== C19orf43, Uncharacterized protein, Gallus gallus ==

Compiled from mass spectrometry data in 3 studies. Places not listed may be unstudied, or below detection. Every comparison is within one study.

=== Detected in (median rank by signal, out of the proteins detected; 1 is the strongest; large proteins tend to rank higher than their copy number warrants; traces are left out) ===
chondrogenic micromass culture: #2600 of 5900 (1 study)

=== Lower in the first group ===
chondrogenic micromass cultures from chicken embryonic limb bud chondroprogenitor cells | day 15 vs day 1 of chondrogenic culture | 2.8× (n=3)
chondrogenic micromass cultures from chicken embryonic limb bud chondroprogenitor cells | day 6 vs day 1 of chondrogenic culture | 3.3× (n=3)

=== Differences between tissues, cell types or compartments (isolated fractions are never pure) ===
Gallus gallus embryo cells | migrasomes (collagen) vs cell body | 2.7× lower (n=3)
Gallus gallus embryo cells | migrasomes (trypsin) vs cell body | 2.8× lower (n=2)

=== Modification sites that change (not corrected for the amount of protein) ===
S72 phosphorylation (A0A3Q2U295): chicken embryos (blastoderm) | 4 h incubation at 37.8 °C vs diapause | 2.5× lower (n=3)